## Homo sapiens Pre-mRNA-splicing factor 38A (PRPF38A) (entries 1 to 202 of 606)

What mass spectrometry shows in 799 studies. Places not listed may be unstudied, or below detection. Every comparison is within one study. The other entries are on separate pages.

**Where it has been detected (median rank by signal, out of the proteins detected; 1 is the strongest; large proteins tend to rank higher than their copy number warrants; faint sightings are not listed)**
- Flp-In T-REx 293 cells	rank 810 of 8300 (1 study)
- intestine	rank 530 of 2600 (1 study)
- CD8+ CAR-T cells	rank 1100 of 6400 (1 study)
- B-ALL cells	rank 600 of 1800 (1 study)
- double-positive cells	rank 1100 of 5800 (1 study)
- neurons	rank 1100 of 5800 (1 study)
- OV231 cells	rank 1300 of 7200 (1 study)
- telencephalic organoids	rank 1200 of 5900 (1 study)
- HL-60 cells	rank 1200 of 5400 (5 studies, 690 to 2600)
- H460 cells	rank 1300 of 6500 (1 study)
- Merkel cell carcinoma xenograft tumor (Homo sapiens with Mus musculus)	rank 1700 of 11000 (1 study)
- LS174T cells	rank 1300 of 6000 (1 study)
- KM12 cells	rank 1400 of 6700 (1 study)
- mobilized peripheral blood CD34+ cells	rank 1600 of 8300 (1 study)
- VL-17A cells	rank 1400 of 6100 (1 study)
- MO3.13 cells	rank 720 of 1600 (1 study)
- LP-1 cells	rank 1600 of 8100 (1 study)
- PEO1 cells	rank 1500 of 6300 (1 study)
- leukemic stem/progenitor cells	rank 1700 of 7800 (1 study)
- N/TERT-1 keratinocytes	rank 1600 of 6900 (1 study)
- medulloblastoma tumor	rank 1800 of 8300 (1 study)
- NCI-H660 cells	rank 1900 of 9500 (1 study)
- imBMEP-A cells	rank 1200 of 3500 (1 study)
- pluripotent stem cells	rank 1500 of 5600 (1 study)
- LUHMES cells	rank 1400 of 4700 (2 studies, 1300 to 1600)
- iPSC-derived cardiac cells	rank 1700 of 6800 (1 study)
- OPM-2 cells	rank 1900 of 8100 (1 study)
- LM2 cells	rank 1800 of 7400 (1 study)
- MelJuSo cells	rank 1500 of 5000 (2 studies, 1200 to 1800)
- neural progenitor cells	rank 1700 of 6500 (4 studies, 890 to 2200)
- HEK293 Flp-In cells	rank 2000 of 8400 (1 study)
- OV81.2 cells	rank 1800 of 7200 (1 study)
- bone marrow mesenchymal stem cells	rank 900 of 1700 (1 study)
- neural stem cells	rank 2000 of 8400 (2 studies, 1300 to 2800)
- cultured cancer cells	rank 2000 of 8300 (1 study)
- induced pluripotent stem cells	rank 1900 of 7700 (17 studies, middle half 1500 to 2400)
- Flp-In 293 cells	rank 1900 of 7700 (1 study)
- RPMI-8226 cells	rank 1800 of 6200 (2 studies, 310 to 3200)
- lung adenocarcinoma cells	rank 1900 of 7100 (2 studies, 1300 to 2400)
- K562 cells	rank 1800 of 6200 (20 studies, middle half 1500 to 2000)
- H441 cells	rank 2000 of 7600 (3 studies, 1800 to 3500)
- hematopoietic stem cells	rank 1300 of 3500 (1 study)
- LPS141 cells	rank 1900 of 6600 (1 study)
- medulloblastoma	rank 2000 of 7700 (2 studies, 1800 to 2300)
- peripheral blood leukocytes	rank 1500 of 4100 (1 study)
- NT2 cells	rank 1800 of 6100 (2 studies, 1100 to 2500)
- A431 cells	rank 2100 of 8000 (2 studies, 1300 to 2800)
- iPSC-derived dopaminergic neurons	rank 2200 of 8800 (1 study)
- HD-MB03 cells	rank 1600 of 4300 (2 studies, 1500 to 1600)
- JeKo-1 cells	rank 1800 of 5500 (1 study)
- chronic lymphocytic leukemia cells	rank 1500 of 4000 (2 studies, 1400 to 1600)
- OE33 cells	rank 1800 of 5500 (1 study)
- A2780 cells	rank 2100 of 7300 (3 studies, 1800 to 2100)
- thymus	rank 1400 of 3100 (1 study)
- HMy2.C1R cells	rank 2200 of 7700 (1 study)
- Ewing sarcoma cells	rank 2100 of 7300 (1 study)
- BxPC-3 cells	rank 1400 of 3400 (2 studies)
- aortic endothelial cells	rank 2300 of 8600 (1 study)
- A673 cells	rank 1900 of 5900 (2 studies, 1100 to 2700)
- THP-1 cells (Homo sapiens with Semliki Forest virus)	rank 1800 of 4900 (1 study)
- T-REx-293 cells	rank 2100 of 7100 (2 studies, 1900 to 2400)
- KARPAS-45 cells	rank 1500 of 3400 (1 study)
- THP-1 cells	rank 1900 of 5500 (14 studies, middle half 1700 to 2700)
- lentoid bodies	rank 2400 of 8700 (1 study)
- embryonic stem cells	rank 2200 of 7100 (6 studies, 1500 to 2800)
- T cells	rank 1600 of 4000 (5 studies, 1300 to 2400)
- OMM2.3 cells	rank 1500 of 3300 (1 study)
- HEK293 cells	rank 2000 of 6200 (42 studies, middle half 1600 to 2500)
- induced neurons	rank 2200 of 7000 (4 studies, 1400 to 4100)
- memory T cells	rank 1900 of 5500 (1 study)
- naive T cells	rank 1900 of 5400 (1 study)
- LN-18 cells	rank 1200 of 2300 (1 study)
- A375 cells	rank 2100 of 6100 (11 studies, middle half 1800 to 2400)
- trophectoderm-like cells	rank 2500 of 8600 (1 study)
- GAMG cells	rank 2200 of 7000 (2 studies, 2100 to 2400)
- granulosa cells	rank 2000 of 5700 (1 study)
- SW480 cells	rank 2300 of 7400 (6 studies, 2000 to 3100)
- prostate cancer cells	rank 2500 of 8400 (2 studies, 2200 to 2700)
- AML cells	rank 2000 of 5800 (4 studies, 1300 to 2600)
- H1299 cells	rank 2100 of 5900 (2 studies, 1900 to 2200)
- iPSC-derived neurons	rank 2200 of 6600 (5 studies, 1300 to 3100)
- Ramos cells	rank 2000 of 5500 (4 studies, 1800 to 3300)
- LN-229 cells	rank 1400 of 2900 (1 study)
- cervical squamous cell carcinoma cells	rank 2200 of 6300 (1 study)
- HT-29 cells	rank 2400 of 7500 (5 studies, 2000 to 3600)
- acute myeloid leukemia cells	rank 1800 of 4300 (1 study)
- HEK293T cells	rank 2000 of 5600 (37 studies, middle half 1700 to 2800)
- lymphoma cell lines	rank 2600 of 9100 (1 study)
- SK-N-BE(2) cells (Homo sapiens with Human alphaherpesvirus 3)	rank 2100 of 5600 (1 study)
- NBL-S cells	rank 1700 of 3900 (1 study)
- QBI-293 cells	rank 2300 of 7000 (1 study)
- cardiac endothelial cells	rank 2500 of 8400 (1 study)
- Jurkat cells	rank 2200 of 6300 (16 studies, middle half 1700 to 2400)
- MEL202 R625G-DEG cells	rank 2500 of 7900 (1 study)
- CD4+ T cells	rank 2400 of 7700 (2 studies, 860 to 4000)
- peripheral blood AML blasts	rank 2100 of 5500 (1 study)
- SW620 cells	rank 2300 of 6700 (4 studies, 1800 to 3400)
- SH-SY5Y cells	rank 2400 of 7500 (13 studies, middle half 2100 to 2900)
- EA.hy926 cells	rank 2500 of 7900 (2 studies, 2200 to 2700)
- OVCAR-3 cells	rank 2600 of 8700 (2 studies, 1500 to 3700)
- OECM-1 cells	rank 2300 of 6700 (1 study)
- brain endothelial cells	rank 2600 of 8500 (1 study)
- T-ALL cells	rank 2000 of 4800 (2 studies, 1200 to 2800)
- ALL-SIL cells	rank 1600 of 3300 (1 study)
- MOLM-13 cells	rank 2000 of 4800 (4 studies, 720 to 3000)
- SK-MEL-147 cells	rank 2500 of 8000 (1 study)
- iPSC-derived cardiomyocytes	rank 2200 of 6200 (5 studies, 1800 to 3700)
- U251 cells	rank 2100 of 5400 (3 studies, 1800 to 3700)
- U-87 MG cells	rank 2500 of 7400 (3 studies, 1600 to 3300)
- RKO cells	rank 2100 of 5200 (7 studies, 1800 to 4700)
- 1411H cells	rank 1300 of 2100 (1 study)
- WaGa cells (Homo sapiens with Merkel cell polyomavirus)	rank 1900 of 4200 (1 study)
- MEG-01 cells	rank 2500 of 7300 (2 studies, 1900 to 3000)
- colon cancer cells	rank 2300 of 6100 (1 study)
- HEK293T cells (Homo sapiens with Severe acute respiratory syndrome coronavirus 2)	rank 2100 of 5200 (1 study)
- HEL92.1.7 cells	rank 2200 of 5800 (1 study)
- NALM-6 cells	rank 2600 of 8100 (1 study)
- iPSC-derived midbrain progenitor cells	rank 2400 of 6700 (1 study)
- 1321N1 cells	rank 3000 of 11000 (1 study)
- HAP1 cells	rank 2400 of 7000 (10 studies, middle half 2000 to 2700)
- iPSC-derived cortical neurons	rank 2100 of 5500 (2 studies, 1600 to 2700)
- SK-N-BE(2) cells	rank 2400 of 6600 (2 studies, 1900 to 2800)
- P12-ICHIKAWA cells	rank 1700 of 3300 (1 study)
- CCRF-CEM cells	rank 1800 of 3600 (1 study)
- embryoid bodies	rank 2000 of 4700 (1 study)
- U2OS cells	rank 2400 of 6600 (13 studies, middle half 1800 to 2900)
- RCC4 cells	rank 2300 of 6300 (1 study)
- NIH:OVCAR-3 cells	rank 2100 of 4900 (1 study)
- HepG2 cells	rank 2400 of 6700 (17 studies, middle half 1900 to 2800)
- tonsil	rank 2100 of 5000 (1 study)
- SUP-T1 cells	rank 1600 of 2700 (2 studies, 1200 to 1900)
- iPSC-derived neuronal cells	rank 2600 of 7600 (1 study)
- SUM159PT cells	rank 2200 of 5600 (5 studies, 1300 to 3700)
- MV4-11 cells	rank 2400 of 6300 (6 studies, 1900 to 4000)
- NCI-H23 cells	rank 2300 of 6100 (2 studies, 1900 to 2800)
- SiHa cells (Homo sapiens with Human papillomavirus type 16)	rank 1900 of 3900 (1 study)
- THP-1 macrophages	rank 2200 of 5500 (5 studies, 1800 to 2800)
- LOUCY cells	rank 1800 of 3600 (1 study)
- UT-7 cells	rank 2300 of 5900 (1 study)
- CaOV3 cells	rank 2100 of 5000 (1 study)
- intermediate monocytes	rank 1900 of 4100 (1 study)
- SK-N-SH cells (Homo sapiens with Japanese encephalitis virus)	rank 1700 of 3200 (1 study)
- PEER cells	rank 1800 of 3400 (1 study)
- HPB-ALL cells	rank 1700 of 3200 (1 study)
- iPSC-derived neural cells	rank 2800 of 8300 (1 study)
- HEK293A cells	rank 2000 of 4400 (1 study)
- MOLT-16 cells	rank 1800 of 3400 (1 study)
- SK-MEL-2 cells	rank 2500 of 6600 (1 study)
- gastric cancer cell lines	rank 2600 of 7500 (1 study)
- OCI-AML2 cells	rank 2200 of 5200 (2 studies, 1500 to 2900)
- placenta barrier model	rank 2600 of 7000 (1 study)
- BEAS-2B cells	rank 2200 of 5200 (2 studies, 1400 to 3100)
- NCI-H292 cells	rank 2400 of 6000 (1 study)
- SK-N-BE(2)-C cells	rank 2100 of 4700 (1 study)
- IGROV1 cells	rank 2200 of 5200 (1 study)
- MCF-7 cells	rank 2500 of 6400 (17 studies, middle half 2100 to 3000)
- ERα-CALUX cells	rank 2100 of 4700 (1 study)
- LNCaP cells	rank 2500 of 6400 (4 studies, 1700 to 2900)
- HK-2 cells	rank 2100 of 4600 (2 studies, 1900 to 2400)
- choroid plexus organoids	rank 2500 of 6300 (1 study)
- glioblastoma stem cells	rank 1600 of 2500 (1 study)
- IMR-32 cells	rank 1800 of 3200 (1 study)
- low-density neutrophils	rank 1800 of 3200 (1 study)
- KG-1a cells	rank 2400 of 6000 (1 study)
- umbilical cord blood	rank 1500 of 2200 (1 study)
- LS1034 cells	rank 2800 of 7900 (1 study)
- OCI-Ly1 cells	rank 2800 of 7900 (1 study)
- 22Rv1 cells	rank 2400 of 5600 (6 studies, 720 to 4000)
- kidney endothelial cells	rank 2900 of 8500 (1 study)
- RD cells (Homo sapiens with Enterovirus A71)	rank 1600 of 2600 (1 study)
- SNU-C5 cells (Homo sapiens with Escherichia coli)	rank 3000 of 9100 (1 study)
- U1 cells (Homo sapiens with Human immunodeficiency virus 1)	rank 2500 of 6400 (1 study)
- proximal tubular epithelial cells	rank 2500 of 6400 (1 study)
- C1R cells	rank 1500 of 2200 (1 study)
- BLM cells	rank 2800 of 7700 (1 study)
- ventricular zone	rank 1600 of 2600 (1 study)
- iPSC-derived microglia	rank 2600 of 6700 (2 studies, 2200 to 3000)
- HEL cells	rank 2400 of 5500 (1 study)
- HSB-2 cells	rank 1800 of 3300 (1 study)
- pancreatic cancer cells	rank 2700 of 7000 (2 studies, 2600 to 2800)
- RD cells	rank 2800 of 7700 (2 studies, 2700 to 3000)
- lung endothelial cells	rank 3000 of 8500 (1 study)
- activated CD4+ T cells	rank 1900 of 3400 (1 study)
- AC16 cells	rank 2600 of 6500 (2 studies, 1900 to 3300)
- SNU-C5 cells	rank 2900 of 8000 (1 study)
- 293T cells	rank 2400 of 5400 (2 studies, 1700 to 3000)
- MM.1S cells	rank 2500 of 5900 (7 studies, 1800 to 3200)
- liver endothelial cells	rank 3000 of 8400 (1 study)
- SK-N-SH cells	rank 1900 of 3300 (1 study)
- stem cell-derived cerebral organoids	rank 2400 of 5600 (1 study)
- Burkitt lymphoma tumor	rank 2300 of 4900 (1 study)
- SD-1 cells	rank 2500 of 5700 (1 study)
- MUTZ-3 cells	rank 2100 of 4200 (1 study)
- HCT116 cells	rank 2500 of 5900 (26 studies, middle half 2000 to 3100)
- KG-1 cells	rank 2600 of 6000 (1 study)
- U937 cells	rank 2500 of 5800 (5 studies, 2300 to 2900)
- D283 Med cells	rank 3200 of 9600 (1 study)
- iPS cells	rank 2200 of 4300 (3 studies, 1800 to 3700)
- JHOC-5 cells	rank 2700 of 6900 (2 studies, 2400 to 3000)
- peripheral blood leukemia cells	rank 2500 of 5600 (3 studies, 2200 to 2700)
- BT40 cells	rank 2300 of 4600 (1 study)
- NCI-H1975 cells	rank 3000 of 7900 (1 study)